**PS 44:6**

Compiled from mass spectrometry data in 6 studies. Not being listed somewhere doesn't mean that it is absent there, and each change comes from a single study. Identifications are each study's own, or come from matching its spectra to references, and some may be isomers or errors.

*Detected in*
liver (Mus musculus)  2 studies
BT-549 cells (Homo sapiens)  1 study
sciatic nerve (Mus musculus)  1 study
epididymal adipose tissue (Mus musculus)  1 study
cerebral cortex (Mus musculus)  1 study
skeletal muscle (Mus musculus)  1 study
brain (Mus musculus)  1 study
spinal cord (Mus musculus)  1 study

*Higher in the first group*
aged (112 weeks) vs young (8 weeks) [femoral muscle of male C57BL/6J mice]: 2.2× (n=5)